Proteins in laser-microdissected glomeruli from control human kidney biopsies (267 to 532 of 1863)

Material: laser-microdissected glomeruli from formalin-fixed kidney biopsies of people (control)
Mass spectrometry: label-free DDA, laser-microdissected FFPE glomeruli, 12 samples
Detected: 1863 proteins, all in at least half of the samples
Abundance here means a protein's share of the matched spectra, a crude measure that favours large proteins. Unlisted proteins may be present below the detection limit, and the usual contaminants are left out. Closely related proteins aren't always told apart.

267. C9/DOCK10 [P02748]: 0.084%
268. GDI1 [P31150]: 0.084%
269. MPRIP [Q6WCQ1]: 0.084%
270. PPP1CB [P62140]: 0.084%
271. YWHAG [P61981]: 0.084%
272. HP1BP3 [Q5SSJ5]: 0.084%
273. HLA-A [P04439]: 0.084%
274. DDX3X/DDX4 [O00571]: 0.084%
275. TPPP3 [Q9BW30]: 0.084%
276. HNRNPL [P14866]: 0.083%
277. TUBB2A [Q13885]: 0.083%
278. VWA1 [Q6PCB0]: 0.083%
279. NHERF1 [O14745]: 0.082%
280. CCT8 [P50990]: 0.082%
281. KTN1 [Q86UP2]: 0.081%
282. CBR1 [P16152]: 0.081%
283. GNB1 [P62873]: 0.081%
284. TUFM [P49411]: 0.081%
285. MATR3 [P43243]: 0.081%
286. CKB [P12277]: 0.08%
287. COL4A5 [P29400]: 0.08%
288. ALDH9A1 [P49189]: 0.08%
289. SUN2 [Q9UH99]: 0.079%
290. CR1/CR1L [P17927]: 0.079%
291. ACTR1A [P61163]: 0.079%
292. CORO1B [Q9BR76]: 0.079%
293. HADHB [P55084]: 0.078%
294. KIF5C/KIF5B/KIF5A [O60282]: 0.078%
295. NPM1 [P06748]: 0.078%
296. SEPTIN9 [Q9UHD8]: 0.078%
297. NONO [Q15233]: 0.078%
298. CA1 [P00915]: 0.077%
299. BLVRB [P30043]: 0.077%
300. AXIN1/MACF1 [O15169]: 0.077%
301. H3-3A [P84243]: 0.077%
302. H1-4/H1-6/H1-1 [P10412]: 0.077%
303. ATIC [P31939]: 0.077%
304. CORO2B [Q9UQ03]: 0.077%
305. EIF4A2 [Q14240]: 0.077%
306. KRT8 [P05787]: 0.077%
307. ANXA4 [P09525]: 0.076%
308. EHD4 [Q9H223]: 0.076%
309. TALDO1 [P37837]: 0.076%
310. EEF1G [P26641]: 0.076%
311. CNN3 [Q15417]: 0.076%
312. NIN/RRBP1 [Q8N4C6]: 0.076%
313. RPS4X [P62701]: 0.075%
314. CTNNA1/CTNNA3 [P35221]: 0.075%
315. VAT1 [Q99536]: 0.075%
316. ACADVL [P49748]: 0.075%
317. DDX1 [Q92499]: 0.075%
318. LGALS3BP [Q08380]: 0.074%
319. C5 [P01031]: 0.073%
320. SLC25A4 [P12235]: 0.073%
321. PABPC1/PABPC1L/PABPC1L2A/… [P11940]: 0.073%
322. ITIH5 [Q86UX2]: 0.073%
323. CA2 [P00918]: 0.073%
324. PDLIM1 [O00151]: 0.073%
325. HNRNPCL2/HNRNPCL3/HNRNPCL1/… [B2RXH8]: 0.073%
326. CCT6A [P40227]: 0.073%
327. TRIM28 [Q13263]: 0.072%
328. PYGB [P11216]: 0.072%
329. DSTN [P60981]: 0.072%
330. ITGA8 [P53708]: 0.071%
331. RPL4 [P36578]: 0.071%
332. PODXL [O00592]: 0.071%
333. PFKL [P17858]: 0.071%
334. KPNB1 [Q14974]: 0.071%
335. PSME1 [Q06323]: 0.071%
336. PHB2 [Q99623]: 0.071%
337. RHOQ/CDC42/RHOJ [P17081]: 0.071%
338. CAPN1 [P07384]: 0.071%
339. UQCRC1 [P31930]: 0.071%
340. PDLIM7 [Q9NR12]: 0.07%
341. SND1 [Q7KZF4]: 0.07%
342. SERPINH1 [P50454]: 0.07%
343. CTNND1 [O60716]: 0.07%
344. CLIC1 [O00299]: 0.07%
345. DLD [P09622]: 0.07%
346. SLC4A1 [P02730]: 0.07%
347. GPD1 [P21695]: 0.069%, found in 11 of 12
348. RPL6 [Q02878]: 0.069%
349. PGM2 [Q96G03]: 0.069%
350. PDIA6 [Q15084]: 0.069%
351. ALDH6A1 [Q02252]: 0.069%
352. NME2P1/NME2 [O60361]: 0.069%
353. SERPINB9 [P50453]: 0.068%
354. SQOR [Q9Y6N5]: 0.068%
355. CLIC4 [Q9Y696]: 0.068%
356. IDH2 [P48735]: 0.068%
357. PHB1 [P35232]: 0.068%
358. RAB7A [P51149]: 0.068%
359. H2AC11/H2AC12/H2AC14/… [P0C0S8]: 0.068%
360. PLCG2 [P16885]: 0.068%, found in 10 of 12
361. ALDH4A1 [P30038]: 0.067%
362. PCK2 [Q16822]: 0.067%, found in 10 of 12
363. RTCB [Q9Y3I0]: 0.067%
364. SERPINB6 [P35237]: 0.067%
365. HSD17B10 [Q99714]: 0.067%
366. SERPINC1 [P01008]: 0.067%
367. ANXA7 [P20073]: 0.067%
368. CD2AP [Q9Y5K6]: 0.066%
369. HPX [P02790]: 0.066%
370. ADH5 [P11766]: 0.066%
371. S100A6 [P06703]: 0.066%
372. EIF5A/EIF5AL1/EIF5A2 [P63241]: 0.066%
373. HMGB1P1/HMGB1 [B2RPK0]: 0.066%
374. DAG1 [Q14118]: 0.066%
375. TTR [P02766]: 0.065%
376. ATP6V1A [P38606]: 0.065%
377. RPS3 [P23396]: 0.065%
378. ECHS1 [P30084]: 0.065%
379. MYOF [Q9NZM1]: 0.064%
380. NDRG1 [Q92597]: 0.064%
381. DBNL [Q9UJU6]: 0.064%
382. NUMA1 [Q14980]: 0.064%
383. HNRNPR [O43390]: 0.064%
384. FBP1 [P09467]: 0.063%
385. HSPA12B [Q96MM6]: 0.063%
386. CRIP2 [P52943]: 0.063%
387. RPS3A [P61247]: 0.063%
388. HSPA4L/HSPA4/HSPH1 [O95757]: 0.063%
389. CAPZA2 [P47755]: 0.063%
390. PECAM1 [P16284]: 0.062%
391. DNM2/DNM1/DNM3 [P50570]: 0.062%
392. NPEPPSL1/NPEPPS [A6NEC2]: 0.062%
393. ICAM1 [P05362]: 0.062%
394. RAB15/RAB1A [P59190]: 0.062%
395. RACK1 [P63244]: 0.062%
396. CRYAB [P02511]: 0.061%
397. FHL1 [Q13642]: 0.061%
398. ADD1/ADD2 [P35611]: 0.061%
399. NQO1 [P15559]: 0.061%, found in 11 of 12
400. IDH1 [O75874]: 0.06%
401. MAPK1 [P28482]: 0.06%
402. RBMXL2/RBMX/RBMXL3 [O75526]: 0.06%
403. TOM1L2 [Q6ZVM7]: 0.06%
404. ADD3 [Q9UEY8]: 0.059%
405. IGLL5/IGLV2-11/IGLV2-8/… [B9A064]: 0.059%
406. MAPRE1 [Q15691]: 0.059%
407. ARHGDIA [P52565]: 0.059%
408. PDE2A/ACO1 [O00408]: 0.059%
409. APOB [P04114]: 0.059%
410. RPL3/RPL3L [P39023]: 0.059%
411. ANXA11 [P50995]: 0.058%
412. BHMT [Q93088]: 0.058%, found in 11 of 12
413. SLC44A2 [Q8IWA5]: 0.058%
414. NCKAP1L/NCKAP1 [P55160]: 0.058%
415. WARS1 [P23381]: 0.058%
416. HSD17B4 [P51659]: 0.058%
417. RPLP0/RPLP0P6 [P05388]: 0.057%
418. FBLIM1 [Q8WUP2]: 0.057%
419. PRKAR2A [P13861]: 0.057%
420. SNAP91/PICALM [O60641]: 0.057%
421. LIMS2 [Q7Z4I7]: 0.057%
422. GRHPR [Q9UBQ7]: 0.057%
423. KANK4/KANK2 [Q5T7N3]: 0.057%
424. SDHA [P31040]: 0.057%
425. CCT5 [P48643]: 0.057%
426. NUCB1 [Q02818]: 0.056%
427. STOM [P27105]: 0.056%
428. DCTN2 [Q13561]: 0.056%
429. HLA-B [P01889]: 0.056%
430. CP [P00450]: 0.056%
431. OGDH [Q02218]: 0.056%
432. PTPRB/PTPRO [P23467]: 0.056%
433. COPA [P53621]: 0.056%
434. CCT7 [Q99832]: 0.056%
435. RPS12 [P25398]: 0.056%
436. GOT1 [P17174]: 0.056%
437. PLG/PLGLB1/PLGLA [P00747]: 0.056%
438. DDN [O94850]: 0.056%
439. RPSA2/RPSA [A0A8I5KQE6]: 0.055%
440. MMRN2 [Q9H8L6]: 0.055%
441. RAN [P62826]: 0.055%
442. CCT4 [P50991]: 0.054%
443. PALS1 [Q8N3R9]: 0.054%
444. TMPO [P42166]: 0.054%
445. H1-0 [P07305]: 0.054%
446. SORBS2 [O94875]: 0.054%
447. SYNPO2 [Q9UMS6]: 0.054%
448. MECP2 [P51608]: 0.054%
449. DNM1L [O00429]: 0.053%
450. LANCL1 [O43813]: 0.053%
451. SERPINF1 [P36955]: 0.053%
452. ABHD14B [Q96IU4]: 0.053%
453. AK3 [Q9UIJ7]: 0.052%
454. PCMT1 [P22061]: 0.052%
455. LTF [P02788]: 0.052%, found in 10 of 12
456. ATP2A2 [P16615]: 0.052%
457. ISYNA1 [Q9NPH2]: 0.052%
458. ATP6V1B1/ATP6V1B2 [P15313]: 0.052%
459. DDAH2 [O95865]: 0.052%
460. RAB5C [P51148]: 0.052%
461. DARS1 [P14868]: 0.052%
462. STAT1 [P42224]: 0.052%
463. PCYOX1 [Q9UHG3]: 0.051%
464. RPL7 [P18124]: 0.051%
465. STK10/SLK [O94804]: 0.051%
466. PSMA1 [P25786]: 0.051%
467. NDUFS1 [P28331]: 0.051%
468. IMMT [Q16891]: 0.051%
469. STIP1 [P31948]: 0.051%
470. YWHAQ [P27348]: 0.051%
471. ARPC1B [O15143]: 0.051%
472. RAB11A/RAB11B [P62491]: 0.051%
473. USO1 [O60763]: 0.051%
474. KHSRP [Q92945]: 0.05%
475. SUCLG2 [Q96I99]: 0.05%
476. TMSB4X [P62328]: 0.05%
477. TXNRD1 [Q16881]: 0.05%
478. ACAT1 [P24752]: 0.05%
479. MDH1 [P40925]: 0.05%
480. USP5 [P45974]: 0.05%
481. RAI14 [Q9P0K7]: 0.05%
482. GSTA1 [P08263]: 0.05%
483. VDAC2 [P45880]: 0.05%
484. EHD1 [Q9H4M9]: 0.05%
485. CAPZA1 [P52907]: 0.05%
486. CS [O75390]: 0.05%
487. YWHAB [P31946]: 0.05%
488. CSRP2 [Q16527]: 0.049%
489. PSMD2 [Q13200]: 0.049%
490. DNPEP [Q9ULA0]: 0.049%
491. ALDOC [P09972]: 0.049%
492. ECH1 [Q13011]: 0.049%
493. NFASC [O94856]: 0.049%
494. ATP5PO [P48047]: 0.049%
495. EPHX1 [P07099]: 0.048%
496. GOT2 [P00505]: 0.048%
497. SORBS3 [O60504]: 0.048%
498. COPG2/COPG1 [Q9UBF2]: 0.048%
499. PDIA4 [P13667]: 0.048%
500. ILF2 [Q12905]: 0.048%
501. SSB [P05455]: 0.048%
502. UQCRC2 [P22695]: 0.047%
503. CRYZ [Q08257]: 0.047%
504. RAD23B [P54727]: 0.047%
505. PPP1R12A/PPP1R12B [O14974]: 0.047%
506. ARPC3 [O15145]: 0.047%
507. KRT18 [P05783]: 0.047%
508. GNA14/GNA11 [O95837]: 0.047%
509. TPP1 [O14773]: 0.047%
510. TKFC [Q3LXA3]: 0.047%
511. CAST [P20810]: 0.047%
512. RPS2 [P15880]: 0.047%
513. LEMD2 [Q8NC56]: 0.047%
514. F9 [P00740]: 0.047%
515. VDAC1 [P21796]: 0.047%
516. GLO1 [Q04760]: 0.047%
517. AP2A2 [O94973]: 0.047%
518. PLA2R1 [Q13018]: 0.047%
519. GC [P02774]: 0.046%, found in 10 of 12
520. EIF4H [Q15056]: 0.046%
521. MTHFD1 [P11586]: 0.046%
522. GBE1 [Q04446]: 0.046%
523. C4BPA [P04003]: 0.046%
524. KANK3 [Q6NY19]: 0.046%
525. UBE2N/UBE2NL [P61088]: 0.046%
526. IGKC [P01834]: 0.046%, found in 11 of 12
527. APCS [P02743]: 0.046%
528. PPIB [P23284]: 0.046%
529. PGLS [O95336]: 0.046%
530. RPS8 [P62241]: 0.045%
531. ARPC1A [Q92747]: 0.045%
532. GNAL/GNAS [P38405]: 0.045%